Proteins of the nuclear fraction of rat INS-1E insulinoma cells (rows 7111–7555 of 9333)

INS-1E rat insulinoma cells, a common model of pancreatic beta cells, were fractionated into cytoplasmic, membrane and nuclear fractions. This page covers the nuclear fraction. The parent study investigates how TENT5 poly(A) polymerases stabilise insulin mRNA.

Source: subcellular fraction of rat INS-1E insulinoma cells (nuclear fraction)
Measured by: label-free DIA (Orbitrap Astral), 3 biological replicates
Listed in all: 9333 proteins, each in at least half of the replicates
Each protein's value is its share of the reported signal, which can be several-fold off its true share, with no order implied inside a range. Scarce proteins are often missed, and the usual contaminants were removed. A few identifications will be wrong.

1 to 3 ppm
gene,description
AABR07039336.2,Nucleosome assembly protein 1-like 2
Aamp,"Angio-associated, migratory cell protein"
Abca5,Cholesterol transporter ABCA5
Abhd17a,Alpha/beta hydrolase domain-containing protein 17A
Abitram,Protein Abitram
Abracl,Costars family protein ABRACL
Acad10,"Acyl-CoA dehydrogenase family, member 10"
Acap3,"Arf-GAP with coiled-coil, ANK repeat and PH domain-containing protein"
Acbd6,Acyl-CoA-binding domain-containing protein 6
Accs,1-aminocyclopropane-1-carboxylate synthase-like
Ace,Angiotensin-converting enzyme
Acyp2,Acylphosphatase-2
Adamts3,"ADAM metallopeptidase with thrombospondin type 1, motif 3"
Adck5,AarF domain containing kinase 5
Afg2b,ATPase family gene 2 protein homolog B
Aga,N(4)-(Beta-N-acetylglucosaminyl)-L-asparaginase
Agfg2,ArfGAP with FG repeats 2
Airim,AFG2 interacting ribosome maturation factor
Akt1s1,AKT1 substrate 1
Alg13,UDP-N-acetylglucosamine transferase subunit ALG13
Amer1,APC membrane recruitment protein 1
Ankrd54,Ankyrin repeat domain-containing protein 54
Anln,"Anillin, actin binding protein"
Aopep,Aminopeptidase O
Apba3,Amyloid-beta A4 precursor protein-binding family A member 3
Arhgap18,Rho GTPase-activating protein 18
Arhgap44,Rho GTPase-activating protein 44
Arih1,RBR-type E3 ubiquitin transferase
Arrdc1,Arrestin domain-containing protein 1
Asb6,Ankyrin repeat and SOCS box-containing 6
Asphd1,Aspartate beta-hydroxylase domain containing 1
Aspm,Assembly factor for spindle microtubules
Atp23,Mitochondrial inner membrane protease ATP23
Atp7a,Copper-transporting ATPase 1
Bcar1,Breast cancer anti-estrogen resistance protein 1
Bcat2,"Branched-chain-amino-acid aminotransferase, mitochondrial"
Bcl10,B-cell lymphoma/leukemia 10
Bcl9,B-cell CLL/lymphoma 9 protein
Brca1,Breast cancer type 1 susceptibility protein homolog
Brinp2,BMP/retinoic acid-inducible neural-specific protein 2
Brip1,DNA 5'-3' helicase
Brox,BRO1 domain-containing protein BROX
Brsk2,BR serine/threonine kinase 2
C13h1orf21,Similar to human chromosome 1 open reading frame 21
C20h6orf89,Similar to human chromosome 6 open reading frame 89
C2h1orf52,Similar to human chromosome 1 open reading frame 52
C2h3orf33,Similar to human chromosome 3 open reading frame 33
C4h2orf68,Similar to human chromosome 2 open reading frame 68
Cables2,Cdk5 and Abl enzyme substrate 2
Calb1,Calbindin
Camk2a,Calcium/calmodulin-dependent protein kinase type II subunit alpha
Capn15,Calpain-15
Car15,carbonic anhydrase
Carmil2,Capping protein regulator and myosin 1 linker 2
Casp3,Caspase-3
Casz1,Castor zinc finger 1
Ccdc149,Coiled-coil domain containing 149
Ccdc34,Coiled-coil domain containing 34
Ccdc91,Coiled-coil domain-containing protein 91
Cchcr1,Coiled-coil alpha-helical rod protein 1
Ccnb1,G2/mitotic-specific cyclin-B1
Ccne2,Cyclin E2
Cdh23,Cadherin-23
Cdkn1a,Cyclin-dependent kinase inhibitor 1A
Cep112,Centrosomal protein 112
Chrnb2,Neuronal acetylcholine receptor subunit beta-2
Chuk,Inhibitor of nuclear factor kappa-B kinase subunit alpha
Ciao2b,Cytosolic iron-sulfur assembly component 2B
Clcn2,Chloride channel protein 2
Clip3,CAP-GLY domain containing linker protein 3
Cln8,Protein CLN8
Clstn2,Calsyntenin-2
Col14a1,Collagen alpha-1(XIV) chain
Col2a1,Collagen type II alpha 1 chain
Col6a6,Collagen type VI alpha 6 chain
Commd1,COMM domain-containing protein 1
Commd10,COMM domain containing 10
Commd6,COMM domain-containing protein 6
Coq10b,"Coenzyme Q-binding protein COQ10 homolog B, mitochondrial"
Cotl1,Coactosin-like protein
Cox10,"Protoheme IX farnesyltransferase, mitochondrial"
Crk,Adapter molecule crk
Crtc2,CREB-regulated transcription coactivator 2
Czib,CXXC motif containing zinc binding protein
Dact1,Dishevelled-binding antagonist of beta-catenin 1
Dact3,Dishevelled-binding antagonist of beta-catenin 3
Dcaf10,DDB1- and CUL4-associated factor 10
Dcun1d4,DCN1-like protein
Ddah2,Putative hydrolase DDAH2
Dennd3,DENN domain containing 3
Diablo,Direct IAP-binding protein with low pI
Dipk1b,Divergent protein kinase domain 1B
Dis3l,DIS3-like exonuclease 1
Dnaaf2,Protein kintoun
Dnajb14,DnaJ homolog subfamily B member 14
Dpy30,Protein dpy-30 homolog
Dusp12,Dual specificity protein phosphatase 12
Dvl2,Dishevelled segment polarity protein 2
E2f3,E2F transcription factor 3
Ect2,Protein ECT2
Efl1,Elongation factor-like GTPase 1
Efna3,Ephrin-A3
Ehbp1,EH domain binding protein 1
Eif1,Eukaryotic translation initiation factor 1
Elmo2,Engulfment and cell motility 2
Elmod2,ELMO domain containing 2
Elovl5,Very long chain fatty acid elongase 5
Enc1,Ectodermal-neural cortex 1
ENSRNOG00000062438,Importin N-terminal domain-containing protein
Epha1,Ephrin type-A receptor 1
Ephb3,Ephrin type-B receptor 3
Ercc6l,DNA excision repair protein ERCC-6-like
Erf,Ets2 repressor factor
Ern1,non-specific serine/threonine protein kinase
Esco1,Establishment of sister chromatid cohesion N-acetyltransferase 1
Extl2,Exostosin-like 2
Fam136a,Protein FAM136A
Fastkd1,FAST kinase domains 1
Fastkd3,"FAST kinase domain-containing protein 3, mitochondrial"
Fbxo30,F-box only protein 30
Fbxw4,F-box/WD repeat-containing protein 4
Fer,Tyrosine-protein kinase Fer
Fgfr1op2,FGFR1 oncogene partner 2 homolog
Fgfr4,Fibroblast growth factor receptor 4
Fig4,FIG4 phosphoinositide 5-phosphatase
Filip1,Filamin-A-interacting protein 1
Fjx1,Four-jointed box kinase 1
Fras1,Extracellular matrix organizing protein FRAS1
Fsaf1,40S small subunit processome assembly factor 1
Fundc1,FUN14 domain-containing protein 1
Fut4,"Alpha-(1,3)-fucosyltransferase 4"
Fxn,"Frataxin, mitochondrial"
Fyb1,FYN-binding protein 1
Fzd2,Frizzled-2
Fzr1,Fizzy and cell division cycle 20 related 1
Gad1,Glutamate decarboxylase 1
Galnt11,Polypeptide N-acetylgalactosaminyltransferase 11
Gas2l3,Growth arrest-specific 2 like 3
Gbe1,"1,4-alpha-glucan branching enzyme"
Gemin6,Gem-associated protein 6
Gfus,GDP-L-fucose synthase
Ggta1,"N-acetyllactosaminide alpha-1,3-galactosyltransferase"
Gipr,Gastric inhibitory polypeptide receptor
Glrx,Glutaredoxin-1
Gmip,Gem-interacting protein
Gnat3,Guanine nucleotide-binding protein G(t) subunit alpha-3
Gnpnat1,Glucosamine 6-phosphate N-acetyltransferase
Gpbp1,Vasculin
Gpn1,GPN-loop GTPase
Grip2,Glutamate receptor interacting protein 2
Grpel2,GrpE protein homolog
Hat1,Histone acetyltransferase type B catalytic subunit
Haus3,"HAUS augmin-like complex, subunit 3"
Haus5,"HAUS augmin-like complex, subunit 5"
Haus7,"HAUS augmin-like complex, subunit 7"
Hdac5,Histone deacetylase
Hfe,Hereditary hemochromatosis protein homolog
Hgsnat,Heparan-alpha-glucosaminide N-acetyltransferase
Hif1an,Hypoxia inducible factor 1 subunit alpha inhibitor
Hsd3b7,"Hydroxy-delta-5-steroid dehydrogenase, 3 beta- and steroid delta-isomerase 7"
Htt,Huntingtin
Hypk,Huntingtin interacting protein K
Ifnar2,Interferon alpha/beta receptor 2
Ifrd1,Interferon-related developmental regulator 1
Ift27,Intraflagellar transport 27
Igbp1,Immunoglobulin-binding protein 1
Il17ra,Interleukin 17 receptor A
Ilkap,Integrin-linked kinase-associated serine/threonine phosphatase 2C
Inf2,Inverted formin 2
Inip,SOSS complex subunit C
Inpp5j,"Phosphatidylinositol 4,5-bisphosphate 5-phosphatase A"
Iqsec2,IQ motif and Sec7 domain ArfGEF 2
Itpk1,Inositol-tetrakisphosphate 1-kinase
Jmjd8,JmjC domain-containing protein 8
Jph1,Junctophilin
Jpt2,Jupiter microtubule associated homolog 2
Jun,Transcription factor Jun
Katnal1,Katanin p60 ATPase-containing subunit A-like 1
Katnb1,Katanin p80 WD40 repeat-containing subunit B1
Kbtbd2,Kelch repeat and BTB domain containing 2
Kcmf1,E3 ubiquitin-protein ligase KCMF1
Kcnip1,A-type potassium channel modulatory protein KCNIP1
Kctd17,Potassium channel tetramerization domain containing 17
Kctd20,Potassium channel tetramerization domain containing 20
Khdrbs2,"KH domain-containing, RNA-binding, signal transduction-associated protein 2"
Lamc1,Laminin subunit gamma-1
Ldaf1,Lipid droplet assembly factor 1
Lig4,DNA ligase
Lmbr1,Limb development membrane protein 1
Lmo3,LIM domain only protein 3
LOC130046242,Zinc finger protein 873
LOC134486458,PET117 homolog
Lpin3,phosphatidate phosphatase
Lrrc75b,Leucine rich repeat containing 75B
Lrrn1,Leucine-rich repeat neuronal protein 1
Lrrn2,Leucine rich repeat neuronal 2
Ltbp1,Tetratricopeptide repeat protein 27
Mak,Serine/threonine-protein kinase MAK
Man1a1,"alpha-1,2-Mannosidase"
Map3k12,Mitogen-activated protein kinase kinase kinase 12
Map4k3,Mitogen-activated protein kinase kinase kinase kinase
Mapk14,Mitogen-activated protein kinase 14
Mapkap1,Target of rapamycin complex 2 subunit MAPKAP1
Mapkapk2,non-specific serine/threonine protein kinase
Marchf6,RING-type E3 ubiquitin transferase
Marveld2,MARVEL domain containing 2
Mboat1,Membrane bound O-acyltransferase domain containing 1
Mcc,MCC regulator of WNT signaling pathway
Mdm1,Nuclear protein MDM1
Med10,Mediator of RNA polymerase II transcription subunit 10
Med12l,Mediator complex subunit 12L
Med28,Mediator of RNA polymerase II transcription subunit 28
Med8,Mediator of RNA polymerase II transcription subunit 8
Mettl15,12S rRNA N(4)-cytidine methyltransferase METTL15
Mettl26,Methyltransferase-like 26
Mex3d,Mex-3 RNA binding family member D
Mfsd5,Molybdate-anion transporter
Mlh1,DNA mismatch repair protein MLH1
Mpg,DNA-3-methyladenine glycosylase II
Mrpl54,Large ribosomal subunit protein mL54
Msantd3,Myb/SANT-like DNA-binding domain-containing protein 3
Mthfs,5-formyltetrahydrofolate cyclo-ligase
Mthfsd,Methenyltetrahydrofolate synthase domain-containing protein
Mtmr9,Myotubularin-related protein 9
Mtrf1l,"Peptide chain release factor 1-like, mitochondrial"
Myo15b,Myosin XVB
Nae1,NEDD8-activating enzyme E1 regulatory subunit
Nagk,N-acetyl-D-glucosamine kinase
Nalf1,NALCN channel auxiliary factor 1
Nckap5l,NCK-associated protein 5-like
Ncoa2,Nuclear receptor coactivator
Ndrg2,Protein NDRG2
Necap2,Adaptin ear-binding coat-associated protein 2
Nek7,Serine/threonine-protein kinase Nek7
Nfkbib,NF-kappa-B inhibitor beta
Ngrn,Neugrin
Nif3l1,NIF3-like protein 1
Nkiras2,NF-kappa-B inhibitor-interacting Ras-like protein 2
Nr1h2,Oxysterols receptor LXR-beta
Nr3c1,Glucocorticoid receptor
Nsg1,Neuronal vesicle trafficking-associated protein 1
Nudt2,Bis(5'-nucleosyl)-tetraphosphatase [asymmetrical]
Nyap1,Neuronal tyrosine-phosphorylated phosphoinositide-3-kinase adaptor 1
Obi1,ORC ubiquitin ligase 1
Olfm2,Noelin-2
Ormdl3,ORM1-like protein
Oscp1,Protein OSCP1
Otud7a,ubiquitinyl hydrolase 1
Pald1,Paladin
Paox,Polyamine oxidase
Pbx1,Pre-B-cell leukemia transcription factor 1
Pbx3,PBX homeobox 3
Pcdhb7,Protocadherin beta 7
Pcgf3,Polycomb group ring finger 3
Pctp,Phosphatidylcholine transfer protein
Pdcl,Phosducin-like protein
Pdzd4,PDZ domain containing 4
Pdzk1ip1,PDZK1-interacting protein 1
Pef1,Peflin
Pet100,PET100 cytochrome c oxidase chaperone
Pex13,Peroxisomal membrane protein PEX13
Pgm2,Phosphoglucomutase 2
Pgm3,Phosphoacetylglucosamine mutase
Phactr1,Phosphatase and actin regulator
Phactr4,Phosphatase and actin regulator 4
Pi4k2b,Phosphatidylinositol 4-kinase type 2-beta
Pik3ap1,Phosphoinositide-3-kinase adaptor protein 1
Pik3r1,Phosphatidylinositol 3-kinase regulatory subunit alpha
Pinx1,PIN2/TERF1-interacting telomerase inhibitor 1
Pitpnc1,"Phosphatidylinositol transfer protein, cytoplasmic 1"
Pja2,E3 ubiquitin-protein ligase Praja-2
Plcb3,"1-phosphatidylinositol 4,5-bisphosphate phosphodiesterase"
Pld2,Phospholipase
Plek2,Pleckstrin-2
Pmm1,Phosphomannomutase
Pms1,"PMS1 homolog 1, mismatch repair system component"
Pnp,Purine nucleoside phosphorylase
Polr2f,"DNA-directed RNA polymerases I, II, and III subunit RPABC2"
Polr3f,DNA-directed RNA polymerase III subunit RPC6
Ppfia4,PTPRF interacting protein alpha 4
Ppif,"Peptidyl-prolyl cis-trans isomerase F, mitochondrial"
Ppip5k1,Inositol hexakisphosphate and diphosphoinositol-pentakisphosphate kinase
Ppm1a,Protein phosphatase 1A
Ppp1r2,Protein phosphatase inhibitor 2
Ppp1r37,Protein phosphatase 1 regulatory subunit 37
Ppp1r3d,Protein phosphatase 1 regulatory subunit
Prdx6,Peroxiredoxin-6
Prkaa2,5'-AMP-activated protein kinase catalytic subunit alpha-2
Prkcb,Protein kinase C beta type
Prkcd,Protein kinase C delta type
Prkce,Protein kinase C
Psme1,Proteasome activator complex subunit 1
Psme3ip1,Proteasome activator subunit 3 interacting protein 1
Psmg4,Proteasome assembly chaperone 4
Ptcd1,"Pentatricopeptide repeat-containing protein 1, mitochondrial"
Pten,"Phosphatidylinositol 3,4,5-trisphosphate 3-phosphatase and dual-specificity protein phosphatase PTEN"
Ptgs1,Prostaglandin G/H synthase 1
Ptpn12,Tyrosine-protein phosphatase non-receptor type 12
Ptrhd1,peptidyl-tRNA hydrolase
Pus7,Pseudouridylate synthase 7 homolog
Pxk,PX domain-containing protein kinase-like protein
Qng1,Queuosine 5'-phosphate N-glycosylase/hydrolase
Qrsl1,"Glutamyl-tRNA(Gln) amidotransferase subunit A, mitochondrial"
Qtrt2,Queuine tRNA-ribosyltransferase accessory subunit 2
R3hdm2,R3H domain containing 2
Rab28,Ras-related protein Rab-28
Rab31,Ras-related protein Rab-31
Rad17,Cell cycle checkpoint protein RAD17
Rad51,DNA repair protein RAD51 homolog
Radil,Rap associating with DIL domain
Ranbp17,RAN binding protein 17
Rapgef6,Rap guanine nucleotide exchange factor 6
Rbms1,"RNA binding motif, single stranded interacting protein 1"
Recql5,ATP-dependent DNA helicase Q5
Reep1,Receptor expression-enhancing protein
Retreg1,Reticulophagy regulator 1
Retreg2,Reticulophagy regulator family member 2
Rft1,Protein RFT1 homolog
Rfx5,Regulatory factor X5
Ric8b,Synembryn
Rilpl1,RILP-like protein 1
Rnf113a2,Ring finger protein 113A2
Rnf14,E3 ubiquitin-protein ligase RNF14
Rnf167,E3 ubiquitin-protein ligase RNF167
Rnf168,E3 ubiquitin-protein ligase RNF168
Rnf214,Ring finger protein 214
Rps6ka2,Ribosomal protein S6 kinase
Rps6kb2,non-specific serine/threonine protein kinase
Rsad1,Radical S-adenosyl methionine domain-containing protein
Rufy2,RUN and FYVE domain containing 2
Samd9,Sterile alpha motif domain containing 9
Saraf,Store-operated calcium entry-associated regulatory factor
Serhl2,Serine hydrolase-like 2
Setd7,Histone-lysine N-methyltransferase SETD7
Sfi1,SFI1 centrin binding protein
Sgcb,Beta-sarcoglycan
Sgms1,Phosphatidylcholine:ceramide cholinephosphotransferase 1
Sh3gl2,Endophilin-A1
Sh3pxd2a,SH3 and PX domains 2A
Siae,Sialate O-acetylesterase
Skap2,Src kinase-associated phosphoprotein 2
Ski,Ski oncogene
Skil,SKI-like proto-oncogene
Slain2,"SLAIN motif family, member 2"
Slc16a11,Monocarboxylate transporter 11
Slc17a7,Vesicular glutamate transporter 1
Slc22a17,"Solute carrier family 22, member 17"
Slc39a11,Zinc transporter ZIP11
Slc50a1,Sugar transporter SWEET1
Slc7a8,Large neutral amino acids transporter small subunit 2
Smg9,Nonsense-mediated mRNA decay factor SMG9
Smyd2,N-lysine methyltransferase SMYD2
Snap23,Synaptosomal-associated protein 23
Snupn,Snurportin-1
Snx24,Sorting nexin-24
Spdl1,Protein Spindly
Stard5,StAR-related lipid transfer protein 5
Stat2,Signal transducer and activator of transcription
Stk10,non-specific serine/threonine protein kinase
Stk24,Serine/threonine-protein kinase 24
Strada,STE20-related kinase adapter protein alpha
Stx18,Syntaxin-18
Sumf2,Inactive C-alpha-formylglycine-generating enzyme 2
Swi5,DNA repair protein SWI5 homolog
Syt12,Synaptotagmin-12
Tada1,Transcriptional adapter 1
Taf1b,TATA box-binding protein-associated factor RNA polymerase I subunit B
Tango6,Transport and golgi organization 6 homolog
Tbc1d13,TBC1 domain family member 13
Tbce,Tubulin-specific chaperone E
Tbck,TBC1 domain containing kinase
Tceal6,Transcription elongation factor A like 3
Tctn2,Tectonic-2
Telo2,Telomere length regulation protein TEL2 homolog
Tfap4,Transcription factor AP-4
Tgm2,Protein-glutamine gamma-glutamyltransferase 2
Tgs1,Trimethylguanosine synthase
Them7,Thioesterase superfamily member 7
Tlcd4,TLC domain containing 4
Tlk2,Tousled-like kinase 2
Tlnrd1,Talin rod domain-containing protein 1
Tm2d3,TM2 domain-containing protein 3
Tmem161a,Transmembrane protein 161A
Tmem215,Transmembrane protein 215
Tmem63c,Osmosensitive cation channel TMEM63C
Tmem98,Transmembrane protein 98
Tnfrsf11b,Tumor necrosis factor receptor superfamily member 11B
Tp53rkb,non-specific serine/threonine protein kinase
Tprkb,EKC/KEOPS complex subunit TPRKB
Trip13,Pachytene checkpoint protein 2 homolog
Trmt1,tRNA (guanine(26)-N(2))-dimethyltransferase
Trub2,"Pseudouridylate synthase TRUB2, mitochondrial"
Tst,Thiosulfate sulfurtransferase
Ttc1,Tetratricopeptide repeat protein 1
Ttc39b,Tetratricopeptide repeat protein 39B
Ttc8,Tetratricopeptide repeat domain 8
Tti1,TELO2-interacting protein 1 homolog
Tub,Tubby protein homolog
Txlng,Taxilin gamma
Txndc9,Thioredoxin domain-containing protein 9
Txnip,Thioredoxin-interacting protein
Txnl4a,N-terminal amino-acid N(alpha)-acetyltransferase NatA
Ubap1,Ubiquitin-associated protein 1
Ube3b,Ubiquitin-protein ligase E3B
Uck2,Uridine-cytidine kinase 2
Ulk1,Serine/threonine-protein kinase
Ulk3,Serine/threonine-protein kinase ULK3
Urod,Uroporphyrinogen decarboxylase
Usp13,Ubiquitin carboxyl-terminal hydrolase
Usp24,ubiquitinyl hydrolase 1
Usp32,ubiquitinyl hydrolase 1
Usp53,ubiquitinyl hydrolase 1
Vegfb,Vascular endothelial growth factor B
Vma12,Vacuolar ATPase assembly protein VMA12
Vps25,Vacuolar protein-sorting-associated protein 25
Vps37c,VPS37C subunit of ESCRT-I
Wasf2,Wiskott-Aldrich syndrome protein family member
Wdfy2,WD repeat and FYVE domain containing 2
Wdr44,WD repeat-containing protein 44
Wdr45,WD repeat domain phosphoinositide-interacting protein 4
Xk,XK-related protein
Xpo6,Exportin 6
Xpot,Exportin-T
Xrcc4,DNA repair protein XRCC4
Ypel5,Protein yippee-like
Yrdc,Threonylcarbamoyl-AMP synthase
Zbtb24,Zinc finger and BTB domain-containing protein 24
Zbtb9,Zinc finger and BTB domain containing 9
Zdhhc21,Palmitoyltransferase
Zdhhc3,Palmitoyltransferase ZDHHC3
Zfp108,Zinc finger protein 108
Zfp133,Zinc finger protein 133
Zfp362,Zinc finger protein 362
Zfp449,Zinc finger protein 449
Zfp563,Zinc finger protein 563
Zfp568,Zinc finger protein 568
Zfp696,RIKEN cDNA 9130023H24 gene like
Zfp706,Zinc finger protein 706
Zfp788,Zinc finger protein 788
Zfp867,Zinc finger protein 791
Zfp878,Zinc finger protein 878
Zfp9,Zfp9 protein
Zfyve16,Zinc finger FYVE domain-containing protein 16
Zfyve27,Protrudin
Zmiz2,"Zinc finger, MIZ-type containing 2"